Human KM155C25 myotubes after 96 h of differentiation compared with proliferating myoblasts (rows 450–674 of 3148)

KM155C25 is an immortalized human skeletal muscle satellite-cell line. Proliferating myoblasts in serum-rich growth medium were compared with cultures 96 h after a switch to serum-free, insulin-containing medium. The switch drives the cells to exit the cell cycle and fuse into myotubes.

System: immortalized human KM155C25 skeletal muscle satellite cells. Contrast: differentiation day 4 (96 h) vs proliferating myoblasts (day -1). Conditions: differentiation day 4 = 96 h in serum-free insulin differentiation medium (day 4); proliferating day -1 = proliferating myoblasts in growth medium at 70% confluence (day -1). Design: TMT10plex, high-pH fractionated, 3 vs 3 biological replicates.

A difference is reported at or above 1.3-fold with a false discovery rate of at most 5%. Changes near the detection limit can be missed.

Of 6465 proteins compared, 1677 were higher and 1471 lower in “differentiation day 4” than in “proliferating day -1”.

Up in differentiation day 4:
- ANK2 Ankyrin-2 [Q01484]: 2.4×, 3/3 agree, q=2e-05
- ALDH6A1 Methylmalonate-semialdehyde/malonate-semialdehyde dehydrogenase [acylating], mitochondrial [Q02252]: 2.4×, 3/3 agree, q=2e-05
- PHLDA3 Pleckstrin homology-like domain family A member 3 [Q9Y5J5]: 2.4×, 3/3 agree, q=6e-05
- JAG1 Protein jagged-1 [P78504]: 2.4×, 3/3 agree, q=6e-05
- PRICKLE1 Prickle-like protein 1 [Q96MT3]: 2.4×, 3/3 agree, q=6e-05
- TFEB Transcription factor EB [P19484]: 2.4×, 3/3 agree, q=6e-05
- SPRY2 Protein sprouty homolog 2 [O43597]: 2.4×, 3/3 agree, q=0.0008
- CDKN1C Cyclin-dependent kinase inhibitor 1C [P49918]: 2.4×, 3/3 agree, q=2e-05
- HDAC5 Histone deacetylase 5 [Q9UQL6]: 2.4×, 3/3 agree, q=0.0006
- NUDT14 Uridine diphosphate glucose pyrophosphatase NUDT14 [O95848]: 2.4×, 3/3 agree, q=0.0004
- AGPAT5 1-acyl-sn-glycerol-3-phosphate acyltransferase epsilon [Q9NUQ2]: 2.4×, 3/3 agree, q=1e-05
- ACTC1 Actin, alpha cardiac muscle 1 [P68032]: 2.4×, 3/3 agree, q=3e-05
- PM20D2 Xaa-Arg dipeptidase [Q8IYS1]: 2.4×, 3/3 agree, q=5e-05
- SGCD Delta-sarcoglycan [Q92629]: 2.4×, 3/3 agree, q=1e-05
- DPP7 Dipeptidyl peptidase 2 [Q9UHL4]: 2.3×, 3/3 agree, q=4e-05
- MCU Calcium uniporter protein, mitochondrial [Q8NE86]: 2.3×, 3/3 agree, q=8e-05
- FLNC Filamin-C [Q14315]: 2.3×, 3/3 agree, q=1e-05
- RAPGEF1 Rap guanine nucleotide exchange factor 1 [Q13905]: 2.3×, 3/3 agree, q=2e-05
- PARP14 Protein mono-ADP-ribosyltransferase PARP14 [Q460N5]: 2.3×, 3/3 agree, q=9e-05
- H1-0 Histone H1.0 [P07305]: 2.3×, 3/3 agree, q=2e-05
- ABCD1 ATP-binding cassette sub-family D member 1 [P33897]: 2.3×, 3/3 agree, q=2e-05
- SLC12A7 Solute carrier family 12 member 7 [Q9Y666]: 2.3×, 3/3 agree, q=0.0001
- SRF Serum response factor [P11831]: 2.3×, 3/3 agree, q=4e-05
- SLC25A4 ADP/ATP translocase 1 [P12235]: 2.3×, 3/3 agree, q=4e-05
- HAGH Hydroxyacylglutathione hydrolase, mitochondrial [Q16775]: 2.3×, 3/3 agree, q=1e-05
- NUAK1 NUAK family SNF1-like kinase 1 [O60285]: 2.3×, 3/3 agree, q=3e-05
- EVL Ena/VASP-like protein [Q9UI08]: 2.3×, 3/3 agree, q=1e-05
- HINT3 Adenosine 5'-monophosphoramidase HINT3 [Q9NQE9]: 2.3×, 3/3 agree, q=3e-05
- DCP2 m7GpppN-mRNA hydrolase [Q8IU60]: 2.3×, 3/3 agree, q=0.0007
- PDIA6 Protein disulfide-isomerase A6 [Q15084]: 2.3×, 3/3 agree, q=1e-05
- ADCY9 Adenylate cyclase type 9 [O60503]: 2.3×, 3/3 agree, q=2e-05
- SARDH Sarcosine dehydrogenase, mitochondrial [Q9UL12]: 2.3×, 3/3 agree, q=1e-05
- RGS12 Regulator of G-protein signaling 12 [O14924]: 2.3×, 3/3 agree, q=2e-05
- GBP2 Guanylate-binding protein 2 [P32456]: 2.2×, 3/3 agree, q=2e-05
- PSAP Prosaposin [P07602]: 2.2×, 3/3 agree, q=2e-05
- BCAT1 Branched-chain-amino-acid aminotransferase, cytosolic [P54687]: 2.2×, 3/3 agree, q=3e-05
- FUNDC2 FUN14 domain-containing protein 2 [Q9BWH2]: 2.2×, 3/3 agree, q=2e-05
- MYO18A Unconventional myosin-XVIIIa [Q92614]: 2.2×, 3/3 agree, q=2e-05
- CDC37L1 Hsp90 co-chaperone Cdc37-like 1 [Q7L3B6]: 2.2×, 3/3 agree, q=2e-05
- ANKRD10 Ankyrin repeat domain-containing protein 10 [Q9NXR5]: 2.2×, 3/3 agree, q=0.0001
- DAAM1 Disheveled-associated activator of morphogenesis 1 [Q9Y4D1]: 2.2×, 3/3 agree, q=2e-05
- TEX2 Testis-expressed protein 2 [Q8IWB9]: 2.2×, 3/3 agree, q=2e-05
- COL3A1 Collagen alpha-1(III) chain [P02461]: 2.2×, 3/3 agree, q=4e-05
- TPCN1 Two pore channel protein 1 [Q9ULQ1]: 2.2×, 3/3 agree, q=2e-05
- NFIX Nuclear factor 1 X-type [Q14938]: 2.2×, 3/3 agree, q=2e-05
- MMAB Corrinoid adenosyltransferase MMAB [Q96EY8]: 2.2×, 3/3 agree, q=2e-05
- FMNL1 Formin-like protein 1 [O95466]: 2.2×, 3/3 agree, q=1e-05
- PECR Peroxisomal trans-2-enoyl-CoA reductase [Q9BY49]: 2.2×, 3/3 agree, q=0.0002
- THEM6 Protein THEM6 [Q8WUY1]: 2.2×, 3/3 agree, q=6e-05
- COQ9 Ubiquinone biosynthesis protein COQ9, mitochondrial [O75208]: 2.2×, 3/3 agree, q=5e-05
- CCNY Cyclin-Y [Q8ND76]: 2.2×, 3/3 agree, q=2e-05
- PLPP1 Phospholipid phosphatase 1 [O14494]: 2.2×, 3/3 agree, q=0.0001
- TTC19 Tetratricopeptide repeat protein 19, mitochondrial [Q6DKK2]: 2.2×, 3/3 agree, q=9e-05
- NPC2 NPC intracellular cholesterol transporter 2 [P61916]: 2.2×, 3/3 agree, q=5e-05
- DGLUCY D-glutamate cyclase, mitochondrial [Q7Z3D6]: 2.2×, 3/3 agree, q=0.0003
- ACSL3 Fatty acid CoA ligase Acsl3 [O95573]: 2.2×, 3/3 agree, q=2e-05
- ZHX2 Zinc fingers and homeoboxes protein 2 [Q9Y6X8]: 2.2×, 3/3 agree, q=4e-05
- STIM1 Stromal interaction molecule 1 [Q13586]: 2.2×, 3/3 agree, q=2e-05
- CHCHD4 Mitochondrial intermembrane space import and assembly protein 40 [Q8N4Q1]: 2.1×, 3/3 agree, q=4e-05
- FYCO1 FYVE and coiled-coil domain-containing protein 1 [Q9BQS8]: 2.1×, 3/3 agree, q=2e-05
- SEL1L Protein sel-1 homolog 1 [Q9UBV2]: 2.1×, 3/3 agree, q=2e-05
- MYPN Myopalladin [Q86TC9]: 2.1×, 3/3 agree, q=2e-05
- COA4 Cytochrome c oxidase assembly factor 4 homolog, mitochondrial [Q9NYJ1]: 2.1×, 3/3 agree, q=0.0006
- IRF9 Interferon regulatory factor 9 [Q00978]: 2.1×, 3/3 agree, q=0.0003
- VSIR V-type immunoglobulin domain-containing suppressor of T-cell activation [Q9H7M9]: 2.1×, 3/3 agree, q=3e-05
- SLC39A7 Zinc transporter SLC39A7 [Q92504]: 2.1×, 3/3 agree, q=3e-05
- C11orf54 Ester hydrolase C11orf54 [Q9H0W9]: 2.1×, 3/3 agree, q=2e-05
- CPEB2 Cytoplasmic polyadenylation element-binding protein 2 [Q7Z5Q1]: 2.1×, 3/3 agree, q=0.001
- DMAC2L ATP synthase subunit s, mitochondrial [Q99766]: 2.1×, 3/3 agree, q=0.002
- GPC1 Glypican-1 [P35052]: 2.1×, 3/3 agree, q=2e-05
- TBC1D17 TBC1 domain family member 17 [Q9HA65]: 2.1×, 3/3 agree, q=2e-05
- DHCR24 Delta(24)-sterol reductase [Q15392]: 2.1×, 3/3 agree, q=7e-05
- ACYP2 Acylphosphatase-2 [P14621]: 2.1×, 3/3 agree, q=6e-05
- ELAVL2 ELAV-like protein 2 [Q12926]: 2.1×, 3/3 agree, q=3e-05
- PC Pyruvate carboxylase, mitochondrial [P11498]: 2.1×, 3/3 agree, q=4e-05
- LMBRD2 G-protein coupled receptor-associated protein LMBRD2 [Q68DH5]: 2.1×, 3/3 agree, q=2e-05
- CLCN5 H(+)/Cl(-) exchange transporter 5 [P51795]: 2.1×, 3/3 agree, q=0.0002
- ANKS1A Ankyrin repeat and SAM domain-containing protein 1A [Q92625]: 2.1×, 3/3 agree, q=2e-05
- DOK3 Docking protein 3 [Q7L591]: 2.1×, 3/3 agree, q=0.0005
- DHCR7 7-dehydrocholesterol reductase [Q9UBM7]: 2.1×, 3/3 agree, q=2e-05
- MB Myoglobin [P02144]: 2.1×, 3/3 agree, q=0.005
- RTN2 Reticulon-2 [O75298]: 2.1×, 3/3 agree, q=7e-05
- MVK Mevalonate kinase [Q03426]: 2.1×, 3/3 agree, q=2e-05
- FDPS Farnesyl pyrophosphate synthase [P14324]: 2.1×, 3/3 agree, q=6e-05
- GAS1 Growth arrest-specific protein 1 [P54826]: 2.1×, 3/3 agree, q=7e-05
- DBT Lipoamide acyltransferase component of branched-chain alpha-keto acid dehydrogenase complex, mitochondrial [P11182]: 2.1×, 3/3 agree, q=2e-05
- HTRA3 Serine protease HTRA3 [P83110]: 2.1×, 3/3 agree, q=6e-05
- VEZT Vezatin [Q9HBM0]: 2.1×, 3/3 agree, q=0.0001
- AKAP7 A-kinase anchor protein 7 isoform gamma [Q9P0M2]: 2.1×, 3/3 agree, q=0.002
- NEU1 Sialidase-1 [Q99519]: 2.1×, 3/3 agree, q=5e-05
- MLIP Muscular LMNA-interacting protein [Q5VWP3]: 2.1×, 3/3 agree, q=0.0001
- BICD1 Protein bicaudal D homolog 1 [Q96G01]: 2.1×, 3/3 agree, q=3e-05
- SYNPO Synaptopodin [Q8N3V7]: 2.1×, 3/3 agree, q=0.0002
- STAT1 Signal transducer and activator of transcription 1-alpha/beta [P42224]: 2.1×, 3/3 agree, q=0.0001
- UAP1L1 UDP-N-acetylhexosamine pyrophosphorylase-like protein 1 [Q3KQV9]: 2.1×, 3/3 agree, q=3e-05
- ADK Adenosine kinase [P55263]: 2.1×, 3/3 agree, q=3e-05
- GATD3B Glutamine amidotransferase-like class 1 domain-containing protein 3B, mitochondrial (Keio novel protein-I) (KNP-I) (Protein GT335) (Protein HES1) [A0A0B4J2D5]: 2.1×, 3/3 agree, q=2e-05
- PLEKHD1 Pleckstrin homology domain-containing family D member 1 [A6NEE1]: 2.1×, 3/3 agree, q=0.004
- ABLIM2 Actin-binding LIM protein 2 [Q6H8Q1]: 2.1×, 3/3 agree, q=9e-05
- THSD1 Thrombospondin type-1 domain-containing protein 1 [Q9NS62]: 2.1×, 3/3 agree, q=0.0005
- COL1A2 Collagen alpha-2(I) chain [P08123]: 2.1×, 3/3 agree, q=2e-05
- COL18A1 Collagen alpha-1(XVIII) chain [P39060]: 2.1×, 3/3 agree, q=2e-05
- PSME1 Proteasome activator complex subunit 1 [Q06323]: 2.1×, 3/3 agree, q=2e-05
- FASN Fatty acid synthase [P49327]: 2.1×, 3/3 agree, q=2e-05
- TPP1 Tripeptidyl-peptidase 1 [O14773]: 2.1×, 3/3 agree, q=2e-05
- OS9 Protein OS-9 [Q13438]: 2.1×, 3/3 agree, q=5e-05
- ULK3 Serine/threonine-protein kinase ULK3 [Q6PHR2]: 2×, 3/3 agree, q=2e-05
- CRELD2 Protein disulfide isomerase CRELD2 [Q6UXH1]: 2×, 3/3 agree, q=3e-05
- POLB DNA polymerase beta [P06746]: 2×, 3/3 agree, q=2e-05
- LHPP Phospholysine phosphohistidine inorganic pyrophosphate phosphatase [Q9H008]: 2×, 3/3 agree, q=0.0002
- ANKRD44 Serine/threonine-protein phosphatase 6 regulatory ankyrin repeat subunit B [Q8N8A2]: 2×, 3/3 agree, q=3e-05
- TMEM120B Transmembrane protein 120B [A0PK00]: 2×, 3/3 agree, q=5e-05

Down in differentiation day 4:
- CD44 CD44 antigen [P16070]: 2.2×, 3/3 agree, q=2e-05
- NRP1 Neuropilin-1 [O14786]: 2.2×, 3/3 agree, q=0.0001
- CCN1 CCN family member 1 [O00622]: 2.2×, 3/3 agree, q=2e-05
- DPYD Dihydropyrimidine dehydrogenase [NADP(+)] [Q12882]: 2.2×, 3/3 agree, q=8e-05
- RPS15 Small ribosomal subunit protein uS19 [P62841]: 2.2×, 3/3 agree, q=3e-05
- OCC1 Overexpressed in colon carcinoma 1 protein [Q8TAD7]: 2.2×, 3/3 agree, q=2e-05
- CFAP97 Cilia- and flagella-associated protein 97 [Q9P2B7]: 2.2×, 3/3 agree, q=0.0005
- SEPTIN11 Septin-11 [Q9NVA2]: 2.2×, 3/3 agree, q=8e-05
- SRSF6 Serine/arginine-rich splicing factor 6 [Q13247]: 2.1×, 3/3 agree, q=0.0001
- RFC4 Replication factor C subunit 4 [P35249]: 2.1×, 3/3 agree, q=2e-05
- RPS9 Small ribosomal subunit protein uS4 [P46781]: 2.1×, 3/3 agree, q=4e-05
- ALPL Alkaline phosphatase, tissue-nonspecific isozyme [P05186]: 2.1×, 3/3 agree, q=3e-05
- SAR1A Small COPII coat GTPase SAR1A [Q9NR31]: 2.1×, 3/3 agree, q=4e-05
- NPM1 Nucleophosmin [P06748]: 2.1×, 3/3 agree, q=5e-05
- PTMA Prothymosin alpha [P06454]: 2.1×, 3/3 agree, q=5e-05
- RB1 Retinoblastoma-associated protein [P06400]: 2.1×, 3/3 agree, q=2e-05
- EPHA2 Ephrin type-A receptor 2 [P29317]: 2.1×, 3/3 agree, q=2e-05
- CAVIN2 Caveolae-associated protein 2 [O95810]: 2.1×, 3/3 agree, q=2e-05
- MYL6 Myosin light polypeptide 6 [P60660]: 2.1×, 3/3 agree, q=6e-05
- GSTP1 Glutathione S-transferase P [P09211]: 2.1×, 3/3 agree, q=0.0009
- PCDH9 Protocadherin-9 [Q9HC56]: 2.1×, 3/3 agree, q=6e-05
- KNTC1 Kinetochore-associated protein 1 [P50748]: 2.1×, 3/3 agree, q=2e-05
- SV2A Synaptic vesicle glycoprotein 2A [Q7L0J3]: 2.1×, 3/3 agree, q=5e-05
- NAP1L1 Nucleosome assembly protein 1-like 1 [P55209]: 2.1×, 3/3 agree, q=5e-05
- MLPH Melanophilin [Q9BV36]: 2.1×, 3/3 agree, q=4e-05
- NOTCH2 Neurogenic locus notch homolog protein 2 [Q04721]: 2.1×, 3/3 agree, q=2e-05
- CSNK2A1 Casein kinase II subunit alpha [P68400]: 2.1×, 3/3 agree, q=2e-05
- CAP1 Adenylyl cyclase-associated protein 1 [Q01518]: 2.1×, 3/3 agree, q=4e-05
- NIBAN2 Protein Niban 2 [Q96TA1]: 2.1×, 3/3 agree, q=2e-05
- HGFAC Hepatocyte growth factor activator serine protease [Q04756]: 2.1×, 3/3 agree, q=0.0004
- PLAT Tissue-type plasminogen activator [P00750]: 2.1×, 3/3 agree, q=2e-05
- CKS2 Cyclin-dependent kinases regulatory subunit 2 [P33552]: 2.1×, 3/3 agree, q=2e-05
- HAUS4 HAUS augmin-like complex subunit 4 [Q9H6D7]: 2.1×, 3/3 agree, q=0.0003
- CSRP2 Cysteine and glycine-rich protein 2 [Q16527]: 2.1×, 3/3 agree, q=6e-05
- TRIR Telomerase RNA component interacting RNase [Q9BQ61]: 2.1×, 3/3 agree, q=4e-05
- CDC42EP3 Cdc42 effector protein 3 [Q9UKI2]: 2.1×, 3/3 agree, q=6e-05
- SAAL1 Protein SAAL1 [Q96ER3]: 2.1×, 3/3 agree, q=2e-05
- LIX1L LIX1-like protein [Q8IVB5]: 2.1×, 3/3 agree, q=0.0003
- HMMR Hyaluronan mediated motility receptor [O75330]: 2.1×, 3/3 agree, q=8e-05
- TEX30 Testis-expressed protein 30 [Q5JUR7]: 2.1×, 3/3 agree, q=0.0002
- ACTB Actin, cytoplasmic 1 [P60709]: 2.1×, 3/3 agree, q=2e-05
- HINT1 Adenosine 5'-monophosphoramidase HINT1 [P49773]: 2.1×, 3/3 agree, q=0.03
- RIF1 Telomere-associated protein RIF1 [Q5UIP0]: 2.1×, 3/3 agree, q=2e-05
- KIF14 Kinesin-like protein KIF14 [Q15058]: 2.1×, 3/3 agree, q=9e-05
- TXLNA Alpha-taxilin [P40222]: 2.1×, 3/3 agree, q=2e-05
- MAD2L1 Mitotic spindle assembly checkpoint protein MAD2A [Q13257]: 2.1×, 3/3 agree, q=0.0004
- DNAJB1 DnaJ homolog subfamily B member 1 [P25685]: 2.1×, 3/3 agree, q=2e-05
- EWSR1 RNA-binding protein EWS [Q01844]: 2.1×, 3/3 agree, q=2e-05
- PROSER2 Proline and serine-rich protein 2 [Q86WR7]: 2.1×, 3/3 agree, q=0.0006
- HSP90AA1 Heat shock protein HSP 90-alpha [P07900]: 2×, 3/3 agree, q=0.0003
- SEC11A Signal peptidase complex catalytic subunit SEC11A [P67812]: 2×, 3/3 agree, q=3e-05
- STEAP1 STEAP1 protein [Q9UHE8]: 2×, 3/3 agree, q=0.003
- HNRNPAB Heterogeneous nuclear ribonucleoprotein A/B [Q99729]: 2×, 3/3 agree, q=0.0002
- RUNX2 Runt-related transcription factor 2 [Q13950]: 2×, 3/3 agree, q=2e-05
- RHOA Transforming protein RhoA [P61586]: 2×, 3/3 agree, q=7e-05
- ATL3 Atlastin-3 [Q6DD88]: 2×, 3/3 agree, q=5e-05
- SPIN1 Spindlin-1 [Q9Y657]: 2×, 3/3 agree, q=0.0002
- RPL8 Large ribosomal subunit protein uL2 [P62917]: 2×, 3/3 agree, q=0.0002
- FUS RNA-binding protein FUS [P35637]: 2×, 3/3 agree, q=2e-05
- POTEJ POTE ankyrin domain family member J [P0CG39]: 2×, 3/3 agree, q=0.0007
- SRSF10 Serine/arginine-rich splicing factor 10 [O75494]: 2×, 3/3 agree, q=0.0009
- SKA2 Spindle and kinetochore-associated protein 2 [Q8WVK7]: 2×, 3/3 agree, q=0.0006
- FKBP5 Peptidyl-prolyl cis-trans isomerase FKBP5 [Q13451]: 2×, 3/3 agree, q=2e-05
- SS18 Protein SSXT [Q15532]: 2×, 3/3 agree, q=0.004
- RPL14 Large ribosomal subunit protein eL14 [P50914]: 2×, 3/3 agree, q=0.0001
- ATP6V1G1 V-type proton ATPase subunit G 1 [O75348]: 2×, 3/3 agree, q=0.003
- SLC43A3 Equilibrative nucleobase transporter 1 [Q8NBI5]: 2×, 3/3 agree, q=0.002
- FN1 Fibronectin [P02751]: 2×, 3/3 agree, q=9e-05
- RPL7A Large ribosomal subunit protein eL8 [P62424]: 2×, 3/3 agree, q=2e-05
- GNPNAT1 Glucosamine 6-phosphate N-acetyltransferase [Q96EK6]: 2×, 3/3 agree, q=3e-05
- VIM Vimentin [P08670]: 2×, 3/3 agree, q=4e-05
- BNIP3 BCL2/adenovirus E1B 19 kDa protein-interacting protein 3 [Q12983]: 2×, 3/3 agree, q=0.0009
- CAV1 Caveolin-1 [Q03135]: 2×, 3/3 agree, q=0.0003
- RCN3 Reticulocalbin-3 [Q96D15]: 2×, 3/3 agree, q=7e-05
- ANXA5 Annexin A5 [P08758]: 2×, 3/3 agree, q=5e-05
- NGFR Tumor necrosis factor receptor superfamily member 16 [P08138]: 2×, 3/3 agree, q=2e-05
- ABI1 Abl interactor 1 [Q8IZP0]: 2×, 3/3 agree, q=5e-05
- RPL32 Large ribosomal subunit protein eL32 [P62910]: 2×, 3/3 agree, q=0.0005
- RPL15 Large ribosomal subunit protein eL15 [P61313]: 2×, 3/3 agree, q=2e-05
- SCML2 Sex comb on midleg-like protein 2 [Q9UQR0]: 2×, 3/3 agree, q=0.001
- MCMBP Mini-chromosome maintenance complex-binding protein [Q9BTE3]: 2×, 3/3 agree, q=2e-05
- TBCA Tubulin-specific chaperone A [O75347]: 2×, 3/3 agree, q=0.0002
- XRCC5 X-ray repair cross-complementing protein 5 [P13010]: 2×, 3/3 agree, q=0.0001
- DCTPP1 dCTP pyrophosphatase 1 [Q9H773]: 2×, 3/3 agree, q=5e-05
- GPATCH4 G patch domain-containing protein 4 [Q5T3I0]: 2×, 3/3 agree, q=0.0005
- CENPK Centromere protein K [Q9BS16]: 2×, 3/3 agree, q=0.02
- SLC1A3 Excitatory amino acid transporter 1 [P43003]: 2×, 3/3 agree, q=0.0007
- RPL27 Large ribosomal subunit protein eL27 [P61353]: 2×, 3/3 agree, q=3e-05
- YWHAE 14-3-3 protein epsilon [P62258]: 2×, 3/3 agree, q=0.0003
- CNRIP1 CB1 cannabinoid receptor-interacting protein 1 [Q96F85]: 2×, 3/3 agree, q=0.0001
- UBE2I SUMO-conjugating enzyme UBC9 [P63279]: 2×, 3/3 agree, q=6e-05
- YBX1 Y-box-binding protein 1 [P67809]: 1.9×, 3/3 agree, q=0.001
- RPL28 Large ribosomal subunit protein eL28 [P46779]: 1.9×, 3/3 agree, q=4e-05
- LPXN Leupaxin [O60711]: 1.9×, 3/3 agree, q=2e-05
- NCAPG2 Condensin-2 complex subunit G2 [Q86XI2]: 1.9×, 3/3 agree, q=4e-05
- RPS23 Small ribosomal subunit protein uS12 [P62266]: 1.9×, 3/3 agree, q=0.0002
- EMC7 Endoplasmic reticulum membrane protein complex subunit 7 [Q9NPA0]: 1.9×, 3/3 agree, q=0.001
- MGLL Monoglyceride lipase [Q99685]: 1.9×, 3/3 agree, q=6e-05
- B4GALT1 Beta-1,4-galactosyltransferase 1 [P15291]: 1.9×, 3/3 agree, q=3e-05
- TBC1D2 TBC1 domain family member 2A [Q9BYX2]: 1.9×, 3/3 agree, q=2e-05
- ASF1A Histone chaperone ASF1A [Q9Y294]: 1.9×, 3/3 agree, q=7e-05
- SLC16A3 Monocarboxylate transporter 4 [O15427]: 1.9×, 3/3 agree, q=4e-05
- ENG Endoglin [P17813]: 1.9×, 3/3 agree, q=6e-05
- PSMB10 Proteasome subunit beta type-10 [P40306]: 1.9×, 3/3 agree, q=0.005
- NPAT Protein NPAT [Q14207]: 1.9×, 3/3 agree, q=0.0001
- CD9 CD9 antigen [P21926]: 1.9×, 3/3 agree, q=8e-05
- CAPRIN1 Caprin-1 [Q14444]: 1.9×, 3/3 agree, q=0.0001
- NAA40 N-alpha-acetyltransferase 40 [Q86UY6]: 1.9×, 3/3 agree, q=2e-05
- RFC5 Replication factor C subunit 5 [P40937]: 1.9×, 3/3 agree, q=2e-05
- GPR176 G-protein coupled receptor 176 [Q14439]: 1.9×, 3/3 agree, q=0.0002
- NRP2 Neuropilin-2 [O60462]: 1.9×, 3/3 agree, q=3e-05
- MMP2 72 kDa type IV collagenase [P08253]: 1.9×, 3/3 agree, q=8e-05
- TUBB Tubulin beta chain [P07437]: 1.9×, 3/3 agree, q=5e-05